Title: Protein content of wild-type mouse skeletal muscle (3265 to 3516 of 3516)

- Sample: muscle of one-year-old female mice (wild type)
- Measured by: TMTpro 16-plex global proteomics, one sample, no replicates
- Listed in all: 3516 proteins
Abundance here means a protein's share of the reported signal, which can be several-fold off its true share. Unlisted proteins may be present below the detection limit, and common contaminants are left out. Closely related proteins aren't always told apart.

- Ppp1r3f [Q9JIG4]: 3.6 ppm
- Efr3a [Q8BG67]: 3.6 ppm
- Mtss2 [Q6P9S0]: 3.6 ppm
- Abhd17a [Q99JW1]: 3.6 ppm
- Itga2 [Q62469]: 3.6 ppm
- Tnpo3 [Q6P2B1]: 3.6 ppm
- Lrrc1 [Q80VQ1]: 3.6 ppm
- Ptgfrn [Q9WV91]: 3.6 ppm
- Top1 [Q04750]: 3.6 ppm
- Spast [Q9QYY8]: 3.6 ppm
- Atp8b1 [Q148W0]: 3.5 ppm
- Commd5 [Q8R395]: 3.5 ppm
- Rbm27 [Q5SFM8]: 3.5 ppm
- Anxa8 [O35640]: 3.5 ppm
- Bcas2 [Q9D287]: 3.5 ppm
- Prrc2a [Q7TSC1]: 3.4 ppm
- Gpatch8 [A2A6A1]: 3.4 ppm
- Cog1 [Q9Z160]: 3.4 ppm
- Slc26a1 [P58735]: 3.4 ppm
- Heatr5b [Q8C547]: 3.4 ppm
- Eif2b1 [Q99LC8]: 3.4 ppm
- Lrrc7 [Q80TE7]: 3.4 ppm
- Chkb [O55229]: 3.4 ppm
- Safb [D3YXK2]: 3.4 ppm
- Abca7 [Q91V24]: 3.3 ppm
- Slc25a25 [A2ASZ8]: 3.3 ppm
- Arhgap32 [Q811P8]: 3.3 ppm
- Faim [Q9WUD8]: 3.3 ppm
- Fndc3a [Q8BX90]: 3.3 ppm
- Hsdl1 [Q8BTX9]: 3.3 ppm
- Appl2 [Q8K3G9]: 3.3 ppm
- Atg2b [Q80XK6]: 3.3 ppm
- Cfdp1 [O88271]: 3.3 ppm
- Ubxn2b [Q0KL01]: 3.3 ppm
- Cyp4a10 [O88833]: 3.3 ppm
- Sf3b4 [Q8QZY9]: 3.3 ppm
- Ctso [Q8BM88]: 3.3 ppm
- Ftsj3 [Q9DBE9]: 3.3 ppm
- Grsf1 [Q8C5Q4]: 3.3 ppm
- Trabd [Q99JY4]: 3.3 ppm
- Cilp2 [D3Z7H8]: 3.2 ppm
- Tspan9 [Q8BJU2]: 3.2 ppm
- Dr1 [Q91WV0]: 3.2 ppm
- Ubxn7 [Q6P5G6]: 3.2 ppm
- Tradd [Q3U0V2]: 3.2 ppm
- Pafah1b2 [Q61206]: 3.2 ppm
- Txndc9 [Q9CQ79]: 3.2 ppm
- Gosr1 [O88630]: 3.2 ppm
- Slc39a7 [Q31125]: 3.2 ppm
- Glrx2 [Q923X4]: 3.2 ppm
- Naa10 [Q9QY36]: 3.1 ppm
- R3hcc1 [Q8BSI6]: 3.1 ppm
- Cdh11 [P55288]: 3.1 ppm
- Scyl1 [Q9EQC5]: 3.1 ppm
- Cd209b [Q8CJ91]: 3.1 ppm
- Anapc4 [Q91W96]: 3.1 ppm
- Tbc1d13 [Q8R3D1]: 3.1 ppm
- Rgs14 [P97492]: 3.1 ppm
- Stk11 [Q9WTK7]: 3.1 ppm
- Erlec1 [Q8VEH8]: 3.1 ppm
- Eri3 [Q8C460]: 3.1 ppm
- Snx4 [Q91YJ2]: 3.1 ppm
- Pyhin1 [Q8BV49]: 3 ppm
- Nup93 [Q8BJ71]: 3 ppm
- Ints10 [Q8K2A7]: 3 ppm
- Tnrc6b [Q8BKI2]: 3 ppm
- Kifbp [Q6ZPU9]: 3 ppm
- Ece1 [Q4PZA2]: 3 ppm
- Mcee [Q9D1I5]: 3 ppm
- Rab23 [P35288]: 3 ppm
- Cpsf1 [Q9EPU4]: 3 ppm
- Ppp1r8 [Q8R3G1]: 3 ppm
- Evpl [Q9D952]: 3 ppm
- Ifi35 [Q9D8C4]: 3 ppm
- B4galnt1 [Q09200]: 3 ppm
- Apaf1 [O88879]: 2.9 ppm
- Tubgcp3 [P58854]: 2.9 ppm
- Metap1 [Q8BP48]: 2.9 ppm
- Papss1 [Q60967]: 2.9 ppm
- Arap3 [Q8R5G7]: 2.9 ppm
- Exoc6 [Q8R313]: 2.9 ppm
- Retreg3 [Q9CQV4]: 2.9 ppm
- Sf3b5 [Q923D4]: 2.9 ppm
- Rbbp5 [Q8BX09]: 2.8 ppm
- Sun1 [Q9D666]: 2.8 ppm
- Ap3m2 [Q8R2R9]: 2.8 ppm
- Ppm1l [Q8BHN0]: 2.8 ppm
- Rgs10 [Q9CQE5]: 2.8 ppm
- Oas1a [P11928]: 2.8 ppm
- Hspa13 [Q8BM72]: 2.8 ppm
- Khnyn [Q80U38]: 2.8 ppm
- Ptprf [A2A8L5]: 2.7 ppm
- Nt5c3b [Q3UFY7]: 2.7 ppm
- Wdr26 [Q8C6G8]: 2.7 ppm
- Cers2 [Q924Z4]: 2.7 ppm
- Ubl5 [Q9EPV8]: 2.7 ppm
- Dmac2l [Q9CRA7]: 2.7 ppm
- Sigirr [Q9JLZ8]: 2.7 ppm
- Pdgfrb [P05622]: 2.7 ppm
- Tbcel [Q8C5W3]: 2.7 ppm
- Cdc16 [Q8R349]: 2.7 ppm
- Dnlz [Q9D113]: 2.6 ppm
- Hecw2 [Q6I6G8]: 2.6 ppm
- Rbm4b [Q8VE92]: 2.6 ppm
- Sorl1 [O88307]: 2.6 ppm
- Ube2v2 [Q9D2M8]: 2.5 ppm
- Trim3 [Q9R1R2]: 2.5 ppm
- Gp5 [O08742]: 2.5 ppm
- Cars2 [Q8BYM8]: 2.5 ppm
- Grin2b [Q01097]: 2.5 ppm
- Trmt10c [Q3UFY8]: 2.5 ppm
- D17h6s53e [Q9Z1R4]: 2.5 ppm
- Polr2c [P97760]: 2.5 ppm
- Sipa1 [P46062]: 2.5 ppm
- Stk25 [Q9Z2W1]: 2.5 ppm
- Ppp2r5b [Q6PD28]: 2.4 ppm
- Use1 [Q9CQ56]: 2.4 ppm
- Bbox1 [Q924Y0]: 2.4 ppm
- Cic [Q924A2]: 2.4 ppm
- Rab24 [P35290]: 2.4 ppm
- Fntb [Q8K2I1]: 2.4 ppm
- Cmtr1 [Q9DBC3]: 2.4 ppm
- Polr1c [P52432]: 2.4 ppm
- Selenoh [Q3UQA7]: 2.4 ppm
- Znf638 [Q61464]: 2.4 ppm
- Hddc2 [Q3SXD3]: 2.4 ppm
- Fastkd2 [Q922E6]: 2.4 ppm
- Cog7 [Q3UM29]: 2.3 ppm
- Ccdc12 [Q8R344]: 2.3 ppm
- Tanc1 [Q0VGY8]: 2.3 ppm
- Snx15 [Q91WE1]: 2.3 ppm
- Orm1 [Q60590]: 2.3 ppm
- Gpam [Q61586]: 2.3 ppm
- Abca3 [Q8R420]: 2.3 ppm
- B4galt1 [P15535]: 2.3 ppm
- Pycr3 [Q9DCC4]: 2.3 ppm
- Plxna1 [P70206]: 2.3 ppm
- Ankrd44 [B2RXR6]: 2.3 ppm
- Mrps10 [Q80ZK0]: 2.3 ppm
- A1bg [Q19LI2]: 2.3 ppm
- Rdh11 [Q9QYF1]: 2.3 ppm
- Anapc13 [Q8R034]: 2.3 ppm
- Larp4b [Q6A0A2]: 2.3 ppm
- Txnl4a [P83877]: 2.2 ppm
- Arpp19 [P56212]: 2.2 ppm
- Wnk2 [Q3UH66]: 2.2 ppm
- Exosc8 [Q9D753]: 2.2 ppm
- Vps52 [Q8C754]: 2.2 ppm
- Clcn6 [O35454]: 2.2 ppm
- Dpp9 [Q8BVG4]: 2.2 ppm
- Clec3b [P43025]: 2.2 ppm
- Ecd [Q9CS74]: 2.2 ppm
- Als2 [Q920R0]: 2.2 ppm
- Igfals [P70389]: 2.2 ppm
- Cmc1 [Q9CPZ8]: 2.2 ppm
- Pnpla8 [Q8K1N1]: 2.2 ppm
- Golph3l [Q8R088]: 2.1 ppm
- Fam241a [Q9CZL2]: 2.1 ppm
- Ciao2a [Q9DCL2]: 2.1 ppm
- Anapc1 [P53995]: 2.1 ppm
- Agap2 [Q3UHD9]: 2.1 ppm
- Pam16 [Q9CQV1]: 2.1 ppm
- Washc1 [Q8VDD8]: 2.1 ppm
- Fars2 [Q99M01]: 2.1 ppm
- Gatad2b [Q8VHR5]: 2.1 ppm
- Rbm15 [Q0VBL3]: 2.1 ppm
- Smg1 [Q8BKX6]: 2 ppm
- Tspan31 [Q9CQ88]: 2 ppm
- Plekha6 [Q7TQG1]: 2 ppm
- Cog6 [Q8R3I3]: 2 ppm
- Micu1 [Q8VCX5]: 2 ppm
- Las1l [A2BE28]: 2 ppm
- Babam2 [Q8K3W0]: 2 ppm
- Znfx1 [Q8R151]: 2 ppm
- Scd1 [P13516]: 2 ppm
- Map3k5 [O35099]: 1.9 ppm
- Cyp4v2 [Q9DBW0]: 1.9 ppm
- Vps41 [Q5KU39]: 1.9 ppm
- Epn3 [Q91W69]: 1.9 ppm
- Sirt3 [Q8R104]: 1.9 ppm
- Mtmr6 [Q8VE11]: 1.9 ppm
- Rbks [Q8R1Q9]: 1.9 ppm
- Clcn3 [P51791]: 1.9 ppm
- Chm [Q9QXG2]: 1.9 ppm
- Mzb1 [Q9D8I1]: 1.9 ppm
- Lpgat1 [Q91YX5]: 1.8 ppm
- Shroom3 [Q9QXN0]: 1.8 ppm
- Adi1 [Q99JT9]: 1.8 ppm
- Paox [Q8C0L6]: 1.8 ppm
- Med24 [Q99K74]: 1.8 ppm
- Arhgef12 [Q8R4H2]: 1.8 ppm
- Rab11fip2 [G3XA57]: 1.8 ppm
- C1qa [P98086]: 1.7 ppm
- Plgrkt [Q9D3P8]: 1.7 ppm
- Atg16l1 [Q8C0J2]: 1.7 ppm
- Mrps16 [Q9CPX7]: 1.7 ppm
- Adcy9 [P51830]: 1.7 ppm
- Nup188 [Q6ZQH8]: 1.7 ppm
- Txnrd3 [Q99MD6]: 1.7 ppm
- Xab2 [Q9DCD2]: 1.7 ppm
- Mrpl44 [Q9CY73]: 1.7 ppm
- Cyp20a1 [Q8BKE6]: 1.6 ppm
- Plod1 [Q9R0E2]: 1.6 ppm
- Cwc27 [Q3TKY6]: 1.6 ppm
- Cdk18 [Q04899]: 1.6 ppm
- Pgs1 [Q8BHF7]: 1.6 ppm
- Fbxo6 [Q9QZN4]: 1.6 ppm
- Tubgcp6 [G5E8P0]: 1.6 ppm
- Trappc9 [Q3U0M1]: 1.6 ppm
- Gab1 [Q9QYY0]: 1.6 ppm
- Hspa14 [Q99M31]: 1.6 ppm
- Nfic [P70255]: 1.6 ppm
- Card19 [Q9D1I2]: 1.5 ppm
- Dgkz [Q80UP3]: 1.5 ppm
- Sec11c [Q9D8V7]: 1.5 ppm
- Atat1 [Q8K341]: 1.5 ppm
- Mif4gd [Q3UBZ5]: 1.5 ppm
- Gid8 [Q9D7M1]: 1.5 ppm
- Trappc5 [Q9CQA1]: 1.5 ppm
- Angel2 [Q8K1C0]: 1.5 ppm
- Eif4ebp2 [P70445]: 1.4 ppm
- Dgkg [Q91WG7]: 1.4 ppm
- Lrch1 [P62046]: 1.4 ppm
- Fmo4 [Q8VHG0]: 1.4 ppm
- Ccdc51 [Q3URS9]: 1.4 ppm
- Tph2 [Q8CGV2]: 1.4 ppm
- Pxmp2 [P42925]: 1.4 ppm
- Srpk2 [O54781]: 1.3 ppm
- Scg3 [P47867]: 1.3 ppm
- Sgtb [Q8VD33]: 1.3 ppm
- Dip2a [Q8BWT5]: 1.3 ppm
- Ocln [Q61146]: 1.3 ppm
- Taf5 [Q8C092]: 1.2 ppm
- Nos1 [Q9Z0J4]: 1.2 ppm
- Polr2a [P08775]: 1.2 ppm
- Pals1 [Q9JLB2]: 1.2 ppm
- Srgap3 [Q812A2]: 1.2 ppm
- Smcr8 [Q3UMB5]: 1.2 ppm
- Sbno1 [Q689Z5]: 1.2 ppm
- Lbh [Q9CX60]: 1.2 ppm
- Nt5dc1 [Q8C5P5]: 1.2 ppm
- Ccm2 [Q8K2Y9]: 1.2 ppm
- Polr2b [Q8CFI7]: 1.1 ppm
- Usp48 [Q3V0C5]: 1.1 ppm
- Camkk2 [Q8C078]: 1.1 ppm
- Aox1 [O54754]: 1.1 ppm
- Ppie [Q9QZH3]: 1 ppm
- Gas6 [Q61592]: 0.91 ppm
- Ms4a1 [P19437]: 0.89 ppm
- Seh1l [Q8R2U0]: 0.85 ppm
- Nmi [O35309]: 0.84 ppm
- Copz2 [Q9JHH9]: 0.69 ppm